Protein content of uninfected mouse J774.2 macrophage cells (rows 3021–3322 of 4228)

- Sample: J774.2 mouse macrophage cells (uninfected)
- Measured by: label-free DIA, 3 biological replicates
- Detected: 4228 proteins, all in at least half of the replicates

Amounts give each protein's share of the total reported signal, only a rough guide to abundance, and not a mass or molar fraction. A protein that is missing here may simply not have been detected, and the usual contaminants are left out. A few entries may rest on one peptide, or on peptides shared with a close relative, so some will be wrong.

Vps51 (Vacuolar protein sorting-associated protein 51 homolog) [Q3UVL4]: 25 ppm; Chek1 (Serine/threonine-protein kinase Chk1) [O35280]: 25 ppm; Trim14 (Tripartite motif-containing protein 14) [Q8BVW3]: 25 ppm; Tbk1 (Serine/threonine-protein kinase TBK1) [Q9WUN2]: 25 ppm; Tax1bp3 (Tax1-binding protein 3) [Q9DBG9]: 25 ppm; Ndufa11 (NADH dehydrogenase [ubiquinone] 1 alpha subcomplex subunit 11) [Q9D8B4]: 25 ppm; Ptpn11 (Tyrosine-protein phosphatase non-receptor type 11) [P35235]: 25 ppm; Trmt5 (tRNA (guanine(37)-N(1))-methyltransferase) [Q9D0C4]: 25 ppm; Thoc5 (THO complex subunit 5 homolog) [Q8BKT7]: 25 ppm; Osbpl11/Osbpl10 (Oxysterol-binding protein-related protein 11) [Q8CI95]: 25 ppm; Kansl2 (KAT8 regulatory NSL complex subunit 2) [Q8BQR4]: 25 ppm; Knl1 (Outer kinetochore KNL1 complex subunit KNL1) [Q66JQ7]: 25 ppm; Ahctf1 (Protein ELYS) [Q8CJF7]: 25 ppm; Alkbh3 (Alpha-ketoglutarate-dependent dioxygenase alkB homolog 3) [Q8K1E6]: 25 ppm; Tyrobp (TYRO protein tyrosine kinase-binding protein) [O54885]: 25 ppm; Use1 (Vesicle transport protein USE1) [Q9CQ56]: 25 ppm; Phf10 (PHD finger protein 10) [Q9D8M7]: 25 ppm; Naa20 (N-alpha-acetyltransferase 20) [P61600]: 25 ppm.
Rala (Ras-related protein Ral-A) [P63321]: 25 ppm; Ptk2 (Focal adhesion kinase 1) [P34152]: 25 ppm; Psd4 (PH and SEC7 domain-containing protein 4) [Q8BLR5]: 25 ppm; Mcl1 (Induced myeloid leukemia cell differentiation protein Mcl-1 homolog) [P97287]: 25 ppm; Pum1 (Pumilio homolog 1) [Q80U78]: 25 ppm; Znf830 (Zinc finger protein 830) [Q8R1N0]: 25 ppm; Adi1 (Acireductone dioxygenase) [Q99JT9]: 25 ppm; Cggbp1 (CGG triplet repeat-binding protein 1) [Q8BHG9]: 25 ppm; Hspa13 (Heat shock 70 kDa protein 13) [Q8BM72]: 25 ppm; Cdk9 (Cyclin-dependent kinase 9) [Q99J95]: 24 ppm; Ep300 (Histone acetyltransferase p300) [B2RWS6]: 24 ppm; Slc12a9 (Solute carrier family 12 member 9) [Q99MR3]: 24 ppm; Cirbp (Cold-inducible RNA-binding protein) [P60824]: 24 ppm; Lsm12 (Protein LSM12) [Q9D0R8]: 24 ppm; Pam16 (Mitochondrial import inner membrane translocase subunit TIM16) [Q9CQV1]: 24 ppm; Riok1 (Serine/threonine-protein kinase RIO1) [Q922Q2]: 24 ppm; Mrpl50 (Large ribosomal subunit protein mL50) [Q8VDT9]: 24 ppm; Gabarap (Gamma-aminobutyric acid receptor-associated protein) [Q9DCD6]: 24 ppm.
Khdc4 (KH homology domain-containing protein 4) [Q3TCX3]: 24 ppm; Baz1a (Bromodomain adjacent to zinc finger domain protein 1A) [O88379]: 24 ppm; Rbm34 (RNA-binding protein 34) [Q8C5L7]: 24 ppm; Aldh3b1 (Aldehyde dehydrogenase family 3 member B1) [Q80VQ0]: 24 ppm; Ngdn (Neuroguidin) [Q9DB96]: 24 ppm; Ndrg3 (Protein NDRG3) [Q9QYF9]: 24 ppm; Mark2 (Serine/threonine-protein kinase MARK2) [Q05512]: 24 ppm; Thoc7 (THO complex subunit 7 homolog) [Q7TMY4]: 24 ppm; Trir (Telomerase RNA component interacting RNase) [Q9D735]: 24 ppm; Fam107b (Protein FAM107B) [Q3TGF2]: 24 ppm; Sptlc2 (Serine palmitoyltransferase 2) [P97363]: 24 ppm; Opa1 (Dynamin-like GTPase OPA1, mitochondrial) [P58281]: 24 ppm; Pgs1 (CDP-diacylglycerol--glycerol-3-phosphate 3-phosphatidyltransferase, mitochondrial) [Q8BHF7]: 24 ppm; Noc3l (Nucleolar complex protein 3 homolog) [Q8VI84]: 24 ppm; Ints5 (Integrator complex subunit 5) [Q8CHT3]: 24 ppm; Pecr (Peroxisomal trans-2-enoyl-CoA reductase) [Q99MZ7]: 24 ppm; Rybp (RING1 and YY1-binding protein) [Q8CCI5]: 24 ppm; Rex1bd (Required for excision 1-B domain-containing protein) [Q9CYZ6]: 24 ppm.
Vmp1 (Vacuole membrane protein 1) [Q99KU0]: 24 ppm; Ifi203 (Interferon-activable protein 203) [O35368]: 24 ppm; Tor1aip2 (Torsin-1A-interacting protein 2, isoform IFRG15) [Q9ER81]: 24 ppm; Pofut2 (GDP-fucose protein O-fucosyltransferase 2) [Q8VHI3]: 24 ppm; Ddx52 (Probable ATP-dependent RNA helicase DDX52) [Q8K301]: 24 ppm; Osbpl1a (Oxysterol-binding protein-related protein 1) [Q91XL9]: 24 ppm; Ppwd1 (Peptidylprolyl isomerase domain and WD repeat-containing protein 1) [Q8CEC6]: 24 ppm; Gamt (Guanidinoacetate N-methyltransferase) [O35969]: 24 ppm; Htatsf1 (17S U2 SnRNP complex component HTATSF1) [Q8BGC0]: 24 ppm; H3c1 (Histone H3.1) [P68433]: 24 ppm; Mccc1 (Methylcrotonoyl-CoA carboxylase subunit alpha, mitochondrial) [Q99MR8]: 24 ppm; Fam76b (Protein FAM76B) [Q80XP8]: 24 ppm; Polr1a (DNA-directed RNA polymerase I subunit RPA1) [O35134]: 24 ppm; Dhrs7b (Dehydrogenase/reductase SDR family member 7B) [Q99J47]: 24 ppm; Armc10 (Armadillo repeat-containing protein 10) [Q9D0L7]: 24 ppm; Dab2ip (Disabled homolog 2-interacting protein) [Q3UHC7]: 24 ppm; Rsl24d1 (Probable ribosome biogenesis protein RLP24) [Q99L28]: 24 ppm; Utp25 (U3 small nucleolar RNA-associated protein 25 homolog) [Q8BTT6]: 24 ppm.
Ipo8 (Importin-8) [Q7TMY7]: 24 ppm; Ssna1 (Microtubule nucleation factor SSNA1) [Q9JJ94]: 24 ppm; Baiap2 (BAR/IMD domain-containing adapter protein 2) [Q8BKX1]: 24 ppm; Eepd1 (Endonuclease/exonuclease/phosphatase family domain-containing protein 1) [Q3TGW2]: 24 ppm; Lage3 (EKC/KEOPS complex subunit Lage3) [Q9CR70]: 24 ppm; Akt1 (RAC-alpha serine/threonine-protein kinase) [P31750]: 24 ppm; Oxa1l (Mitochondrial inner membrane protein OXA1L) [Q8BGA9]: 23 ppm; Actr10 (Actin-related protein 10) [Q9QZB7]: 23 ppm; Uri1 (Unconventional prefoldin RPB5 interactor) [Q3TLD5]: 23 ppm; Tnpo2 (Transportin-2) [Q99LG2]: 23 ppm; Thoc6 (THO complex subunit 6 homolog) [Q5U4D9]: 23 ppm; Rrp8 (Ribosomal RNA-processing protein 8) [Q9DB85]: 23 ppm; Yars2 (Tyrosine--tRNA ligase, mitochondrial) [Q8BYL4]: 23 ppm; Peak1 (Inactive tyrosine-protein kinase PEAK1) [Q69Z38]: 23 ppm; Sh3bgrl2 (SH3 domain-binding glutamic acid-rich-like protein 2) [Q8BG73]: 23 ppm; Vti1a (Vesicle transport through interaction with t-SNAREs homolog 1A) [O89116]: 23 ppm; Ubl4a (Ubiquitin-like protein 4A) [P21126]: 23 ppm; Cbl (E3 ubiquitin-protein ligase CBL) [P22682]: 23 ppm.
Klc1 (Kinesin light chain 1) [O88447]: 23 ppm; Ndrg1 (Protein NDRG1) [Q62433]: 23 ppm; Irf2bp1 (Interferon regulatory factor 2-binding protein 1) [Q8R3Y8]: 23 ppm; Bphl (Serine hydrolase BPHL) [Q8R164]: 23 ppm; Ttc5 (Tetratricopeptide repeat protein 5) [Q99LG4]: 23 ppm; Gpr107 (Protein GPR107) [Q8BUV8]: 23 ppm; Csnk1d (Casein kinase I isoform delta) [Q9DC28]: 23 ppm; Mrpl43 (Large ribosomal subunit protein mL43) [Q99N89]: 23 ppm; Dhx58 (ATP-dependent RNA helicase DHX58) [Q99J87]: 23 ppm; Cdc34 (Ubiquitin-conjugating enzyme E2 R1) [Q8CFI2]: 23 ppm; Mtss1 (Protein MTSS 1) [Q8R1S4]: 23 ppm; Rab5if (GEL complex subunit OPTI) [Q9CQT9]: 23 ppm; Sec11c (Signal peptidase complex catalytic subunit SEC11C) [Q9D8V7]: 23 ppm; Stambpl1 (AMSH-like protease) [Q76N33]: 23 ppm; Selenof (Selenoprotein F) [Q9ERR7]: 23 ppm; Dok3 (Docking protein 3) [Q9QZK7]: 23 ppm; Pid1 (PTB-containing, cubilin and LRP1-interacting protein) [Q3UBG2]: 23 ppm; Prorsd1 (Prolyl-tRNA synthetase associated domain-containing protein 1) [Q9D820]: 23 ppm.
Slc4a7 (Sodium bicarbonate cotransporter 3) [Q8BTY2]: 23 ppm; Casc3 (Protein CASC3) [Q8K3W3]: 23 ppm; Papola (Poly(A) polymerase alpha) [Q61183]: 23 ppm; Pex19 (Peroxisomal biogenesis factor 19) [Q8VCI5]: 23 ppm; Cers5 (Ceramide synthase 5) [Q9D6K9]: 23 ppm; Erlin1 (Erlin-1) [Q91X78]: 23 ppm; Rnf20 (E3 ubiquitin-protein ligase BRE1A) [Q5DTM8]: 23 ppm; Mrpl32 (Large ribosomal subunit protein bL32m) [Q9DCI9]: 23 ppm; Mrpl30 (Large ribosomal subunit protein uL30m) [Q9D7N6]: 23 ppm; Eif4e2 (Eukaryotic translation initiation factor 4E type 2) [Q8BMB3]: 23 ppm; Esf1 (ESF1 homolog) [Q3V1V3]: 23 ppm; Nme3 (Nucleoside diphosphate kinase 3) [Q9WV85]: 23 ppm; Triap1 (TP53-regulated inhibitor of apoptosis 1) [Q9D8Z2]: 23 ppm; Ppm1a (Protein phosphatase 1A) [P49443]: 23 ppm; Dhx30 (ATP-dependent RNA helicase DHX30) [Q99PU8]: 23 ppm; Leo1 (RNA polymerase-associated protein LEO1) [Q5XJE5]: 23 ppm; Arpin (Arpin) [Q9D0A3]: 23 ppm; Nsd3 (Histone-lysine N-methyltransferase NSD3) [Q6P2L6]: 23 ppm.
Rabl6 (Rab-like protein 6) [Q5U3K5]: 23 ppm; Manba (Beta-mannosidase) [Q8K2I4]: 23 ppm; Gemin5 (Gem-associated protein 5) [Q8BX17]: 23 ppm; Wdr45b (WD repeat domain phosphoinositide-interacting protein 3) [Q9CR39]: 23 ppm; Wiz (Protein Wiz) [O88286]: 23 ppm; Tor1b (Torsin-1B) [Q9ER41]: 23 ppm; Aurka (Aurora kinase A) [P97477]: 23 ppm; Appl1 (DCC-interacting protein 13-alpha) [Q8K3H0]: 23 ppm; Nelfcd (Negative elongation factor D) [Q922L6]: 22 ppm; Washc3 (WASH complex subunit 3) [Q9CR27]: 22 ppm; Ntmt1 (N-terminal Xaa-Pro-Lys N-methyltransferase 1) [Q8R2U4]: 22 ppm; Mfsd1 (Lysosomal dipeptide transporter MFSD1) [Q9DC37]: 22 ppm; Vamp3 (Vesicle-associated membrane protein 3) [P63024]: 22 ppm; Dipk2a (Divergent protein kinase domain 2A) [Q3USZ8]: 22 ppm; Zfr (Zinc finger RNA-binding protein) [O88532]: 22 ppm; Ptprj (Receptor-type tyrosine-protein phosphatase eta) [Q64455]: 22 ppm; Chaf1b (Chromatin assembly factor 1 subunit B) [Q9D0N7]: 22 ppm; Eml3 (Echinoderm microtubule-associated protein-like 3) [Q8VC03]: 22 ppm.
Mrpl20 (Large ribosomal subunit protein bL20m) [Q9CQL4]: 22 ppm; Rbm5 (RNA-binding protein 5) [Q91YE7]: 22 ppm; Ttc1 (Tetratricopeptide repeat protein 1) [Q91Z38]: 22 ppm; Pik3c3 (Phosphatidylinositol 3-kinase catalytic subunit type 3) [Q6PF93]: 22 ppm; Pdcl (Phosducin-like protein) [Q9DBX2]: 22 ppm; Stat2 (Signal transducer and activator of transcription 2) [Q9WVL2]: 22 ppm; Lrrc20 (Leucine-rich repeat-containing protein 20) [Q8CI70]: 22 ppm; Nln (Neurolysin, mitochondrial) [Q91YP2]: 22 ppm; Ifi44l (Interferon-induced protein 44-like) [Q9BDB7]: 22 ppm; Naa30 (N-alpha-acetyltransferase 30) [Q8CES0]: 22 ppm; Pym1 (Partner of Y14 and mago) [Q8CHP5]: 22 ppm; Mrpl40 (Large ribosomal subunit protein mL40) [Q9Z2Q5]: 22 ppm; Lipe (Hormone-sensitive lipase) [P54310]: 22 ppm; Kat7 (Histone acetyltransferase KAT7) [Q5SVQ0]: 22 ppm; Agfg2 (Arf-GAP domain and FG repeat-containing protein 2) [Q80WC7]: 22 ppm; Slc16a10 (Monocarboxylate transporter 10) [Q3U9N9]: 22 ppm; Tmem106a (Transmembrane protein 106A) [Q8VC04]: 22 ppm; Cc2d1b (Coiled-coil and C2 domain-containing protein 1B) [Q8BRN9]: 22 ppm.
Yrdc (Threonylcarbamoyl-AMP synthase) [Q3U5F4]: 22 ppm; Ctcf (Transcriptional repressor CTCF) [Q61164]: 22 ppm; Exoc8 (Exocyst complex component 8) [Q6PGF7]: 22 ppm; Nuf2 (Kinetochore protein Nuf2) [Q99P69]: 22 ppm; Tsnaxip1 (Translin-associated factor X-interacting protein 1) [Q99P25]: 22 ppm; Ctnna1 (Catenin alpha-1) [P26231]: 22 ppm; Mapk9 (Mitogen-activated protein kinase 9) [Q9WTU6]: 22 ppm; Pik3c2a (Phosphatidylinositol 4-phosphate 3-kinase C2 domain-containing subunit alpha) [Q61194]: 22 ppm; Cks2 (Cyclin-dependent kinases regulatory subunit 2) [P56390]: 22 ppm; Mcrip1 (Mapk-regulated corepressor-interacting protein 1) [Q3UGS4]: 22 ppm; Map4k1 (Mitogen-activated protein kinase kinase kinase kinase 1) [P70218]: 22 ppm; Mrpl58 (Large ribosomal subunit protein mL62) [Q8R035]: 22 ppm; Ints7 (Integrator complex subunit 7) [Q7TQK1]: 22 ppm; Lsm1 (U6 snRNA-associated Sm-like protein LSm1) [Q8VC85]: 22 ppm; Romo1 (Reactive oxygen species modulator 1) [P60603]: 22 ppm; Sipa1 (Signal-induced proliferation-associated protein 1) [P46062]: 22 ppm; Eci2 (Enoyl-CoA delta isomerase 2) [Q9WUR2]: 22 ppm; Gopc (Golgi-associated PDZ and coiled-coil motif-containing protein) [Q8BH60]: 22 ppm.
Ftl1 (Ferritin light chain 1) [P29391]: 22 ppm; Cox20 (Cytochrome c oxidase assembly protein COX20, mitochondrial) [Q9D7J4]: 22 ppm; Rabep1 (Rab GTPase-binding effector protein 1) [O35551]: 22 ppm; Taf9 (Transcription initiation factor TFIID subunit 9) [Q8VI33]: 21 ppm; Sco2 (Protein SCO2 homolog, mitochondrial) [Q8VCL2]: 21 ppm; Map2k4 (Dual specificity mitogen-activated protein kinase kinase 4) [P47809]: 21 ppm; H3c2 (Histone H3.2) [P84228]: 21 ppm; Nrm (Nurim) [Q8VC65]: 21 ppm; Hs2st1 (Heparan sulfate 2-O-sulfotransferase 1) [Q8R3H7]: 21 ppm; Ogfod3 (2-oxoglutarate and iron-dependent oxygenase domain-containing protein 3) [Q9D136]: 21 ppm; Ppil3 (Peptidyl-prolyl cis-trans isomerase-like 3) [Q9D6L8]: 21 ppm; Mia3 (Transport and Golgi organization protein 1 homolog) [Q8BI84]: 21 ppm; Ndufb8 (NADH dehydrogenase [ubiquinone] 1 beta subcomplex subunit 8, mitochondrial) [Q9D6J5]: 21 ppm; Nsrp1 (Nuclear speckle splicing regulatory protein 1) [Q5NCR9]: 21 ppm; Fnbp1l (Formin-binding protein 1-like) [Q8K012]: 21 ppm; Oga (Protein O-GlcNAcase) [Q9EQQ9]: 21 ppm; Selenot (Thioredoxin reductase-like selenoprotein T) [P62342]: 21 ppm; Gsdme (Gasdermin-E) [Q9Z2D3]: 21 ppm.
Cep43 (Centrosomal protein 43) [Q66JX5]: 21 ppm; Zw10 (Centromere/kinetochore protein zw10 homolog) [O54692]: 21 ppm; Cdkn2aip (CDKN2A-interacting protein) [Q8BI72]: 21 ppm; Nt5c3b (7-methylguanosine phosphate-specific 5'-nucleotidase) [Q3UFY7]: 21 ppm; Mtnd5 (NADH-ubiquinone oxidoreductase chain 5) [P03921]: 21 ppm; Dok2 (Docking protein 2) [O70469]: 21 ppm; Nelfa (Negative elongation factor A) [Q8BG30]: 21 ppm; Tacc3 (Transforming acidic coiled-coil-containing protein 3) [Q9JJ11]: 21 ppm; Emc3 (ER membrane protein complex subunit 3) [Q99KI3]: 21 ppm; Igbp1 (Immunoglobulin-binding protein 1) [Q61249]: 21 ppm; Tex10 (Testis-expressed protein 10) [Q3URQ0]: 21 ppm; Utp14a (U3 small nucleolar RNA-associated protein 14 homolog A) [Q640M1]: 21 ppm; Ldlrap1 (Low density lipoprotein receptor adapter protein 1) [Q8C142]: 21 ppm; Prc1 (Protein regulator of cytokinesis 1) [Q99K43]: 21 ppm; Gemin2 (Gem-associated protein 2) [Q9CQQ4]: 21 ppm; Ifih1 (Interferon-induced helicase C domain-containing protein 1) [Q8R5F7]: 21 ppm; Svil (Supervillin) [Q8K4L3]: 21 ppm; Trmt11 (tRNA (guanine(10)-N(2))-methyltransferase TRMT11) [Q9CWH5]: 21 ppm.
Glmp (Glycosylated lysosomal membrane protein) [Q9JHJ3]: 21 ppm; Ercc6l (DNA excision repair protein ERCC-6-like) [Q8BHK9]: 21 ppm; Nfyc (Nuclear transcription factor Y subunit gamma) [P70353]: 21 ppm; Myd88 (Myeloid differentiation primary response protein MyD88) [P22366]: 21 ppm; Helb (DNA helicase B) [Q6NVF4]: 21 ppm; Pus10 (tRNA pseudouridine synthase Pus10) [Q9D3U0]: 21 ppm; Odr4 (Protein odr-4 homolog) [Q4PJX1]: 21 ppm; Afg2a (ATPase family gene 2 protein homolog A) [Q3UMC0]: 21 ppm; Nom1 (Nucleolar MIF4G domain-containing protein 1) [Q3UFM5]: 21 ppm; Znf326 (DBIRD complex subunit ZNF326) [O88291]: 21 ppm; Taco1 (Translational activator of cytochrome c oxidase 1) [Q8K0Z7]: 21 ppm; Xrn1 (5'-3' exoribonuclease 1) [P97789]: 21 ppm; Mmp9 (Matrix metalloproteinase-9) [P41245]: 21 ppm; Cdc42se2 (CDC42 small effector protein 2) [Q8BGH7]: 20 ppm; Aqr (RNA helicase aquarius) [Q8CFQ3]: 20 ppm; Vps53 (Vacuolar protein sorting-associated protein 53 homolog) [Q8CCB4]: 20 ppm; Rbbp5 (Retinoblastoma-binding protein 5) [Q8BX09]: 20 ppm; Anpep (Aminopeptidase N) [P97449]: 20 ppm.
Rps6kb1 (Ribosomal protein S6 kinase beta-1) [Q8BSK8]: 20 ppm; Med28 (Mediator of RNA polymerase II transcription subunit 28) [Q920D3]: 20 ppm; Trim21 (E3 ubiquitin-protein ligase TRIM21) [Q62191]: 20 ppm; Cdc26 (Anaphase-promoting complex subunit CDC26) [Q99JP4]: 20 ppm; Vps37c (Vacuolar protein sorting-associated protein 37C) [Q8R105]: 20 ppm; Haus5 (HAUS augmin-like complex subunit 5) [Q9D786]: 20 ppm; Cmpk2 (UMP-CMP kinase 2, mitochondrial) [Q3U5Q7]: 20 ppm; Maoa (Amine oxidase [flavin-containing] A) [Q64133]: 20 ppm; Uckl1 (Uridine-cytidine kinase-like 1) [Q91YL3]: 20 ppm; Lztfl1 (Leucine zipper transcription factor-like protein 1) [Q9JHQ5]: 20 ppm; Rsrc1 (Serine/Arginine-related protein 53) [Q9DBU6]: 20 ppm; Mycbp2 (E3 ubiquitin-protein ligase MYCBP2) [Q7TPH6]: 20 ppm; Mbnl3 (Muscleblind-like protein 3) [Q8R003]: 20 ppm; Coasy (Bifunctional coenzyme A synthase) [Q9DBL7]: 20 ppm; Notch2 (Neurogenic locus notch homolog protein 2) [O35516]: 20 ppm; Cog6 (Conserved oligomeric Golgi complex subunit 6) [Q8R3I3]: 20 ppm; Tgoln1/Tgoln2 (Trans-Golgi network integral membrane protein 1) [Q62313]: 20 ppm; Impdh1 (Inosine-5'-monophosphate dehydrogenase 1) [P50096]: 20 ppm.
Etv6 (Transcription factor ETV6) [P97360]: 20 ppm; Cpsf4 (Cleavage and polyadenylation specificity factor subunit 4) [Q8BQZ5]: 20 ppm; Cr1l (Complement component receptor 1-like protein) [Q64735]: 20 ppm; Sec61g (Protein transport protein Sec61 subunit gamma) [P60060]: 20 ppm; Lrch4 (Leucine-rich repeat and calponin homology domain-containing protein 4) [Q921G6]: 20 ppm; Kiaa2013 (Uncharacterized protein KIAA2013) [Q91X21]: 20 ppm; Adam8 (Disintegrin and metalloproteinase domain-containing protein 8) [Q05910]: 20 ppm; Phactr4 (Phosphatase and actin regulator 4) [Q501J7]: 20 ppm; Rmnd5a (E3 ubiquitin-protein ligase RMND5A) [Q80YQ8]: 20 ppm; Cryzl1 (Quinone oxidoreductase-like protein 1) [Q921W4]: 20 ppm; LRWD1 (Leucine-rich repeat and WD repeat-containing protein 1) [Q8BUI3]: 20 ppm; Parp2 (Poly [ADP-ribose] polymerase 2) [O88554]: 20 ppm; Bles03 (UPF0696 protein C11orf68 homolog) [Q8VD62]: 20 ppm; Hdac3 (Histone deacetylase 3) [O88895]: 20 ppm; Vrk2 (Serine/threonine-protein kinase VRK2) [Q8BN21]: 20 ppm; Nudt16l1 (Tudor-interacting repair regulator protein) [Q8VHN8]: 20 ppm; Iqsec1 (IQ motif and SEC7 domain-containing protein 1) [Q8R0S2]: 20 ppm; Pex5 (Peroxisomal targeting signal 1 receptor) [O09012]: 20 ppm.
Cwc27 (Spliceosome-associated protein CWC27 homolog) [Q3TKY6]: 20 ppm; Man2a1 (Alpha-mannosidase 2) [P27046]: 20 ppm; Mpi (Mannose-6-phosphate isomerase) [Q924M7]: 20 ppm; Ncapg2 (Condensin-2 complex subunit G2) [Q6DFV1]: 20 ppm; Tbl1xr1 (F-box-like/WD repeat-containing protein TBL1XR1) [Q8BHJ5]: 20 ppm; Ppm1f (Protein phosphatase 1F) [Q8CGA0]: 20 ppm; Slc12a6 (Solute carrier family 12 member 6) [Q924N4]: 20 ppm; Sdhaf2 (Succinate dehydrogenase assembly factor 2, mitochondrial) [Q8C6I2]: 20 ppm; Kif20a (Kinesin-like protein KIF20A) [P97329]: 20 ppm; Pigt (GPI-anchor transamidase component PIGT) [Q8BXQ2]: 20 ppm; Bag3 (BAG family molecular chaperone regulator 3) [Q9JLV1]: 20 ppm; Fnbp4 (Formin-binding protein 4) [Q6ZQ03]: 20 ppm; Tars2 (Threonine--tRNA ligase, mitochondrial) [Q3UQ84]: 20 ppm; Exoc5 (Exocyst complex component 5) [Q3TPX4]: 20 ppm; Gtf3c4 (General transcription factor 3C polypeptide 4) [Q8BMQ2]: 20 ppm; Commd6 (COMM domain-containing protein 6) [Q3V4B5]: 19 ppm; Stat3 (Signal transducer and activator of transcription 3) [P42227]: 19 ppm; Rcl1 (RNA 3'-terminal phosphate cyclase-like protein) [Q9JJT0]: 19 ppm.
Vps26c (Vacuolar protein sorting-associated protein 26C) [O35075]: 19 ppm; Arfgap1 (ADP-ribosylation factor GTPase-activating protein 1) [Q9EPJ9]: 19 ppm; Lilrb4a (Leukocyte immunoglobulin-like receptor subfamily B member 4A) [Q64281]: 19 ppm; Faf1 (FAS-associated factor 1) [P54731]: 19 ppm; Fbxo22 (F-box only protein 22) [Q78JE5]: 19 ppm; Atp5mc2/Atp5mc3/Atp5mc1 (ATP synthase F(0) complex subunit C2, mitochondrial) [P56383]: 19 ppm; Ltv1 (Protein LTV1 homolog) [Q6NSQ7]: 19 ppm; Cdca7 (Cell division cycle-associated protein 7) [Q9D0M2]: 19 ppm; Gys1 (Glycogen [starch] synthase, muscle) [Q9Z1E4]: 19 ppm; Fcgr4 (Low affinity immunoglobulin gamma Fc region receptor III-A) [A0A0B4J1G0]: 19 ppm; Wdr48 (WD repeat-containing protein 48) [Q8BH57]: 19 ppm; Vta1 (Vacuolar protein sorting-associated protein VTA1 homolog) [Q9CR26]: 19 ppm; Atl2 (Atlastin-2) [Q6PA06]: 19 ppm; Rpf1 (Ribosome production factor 1) [Q7TND5]: 19 ppm.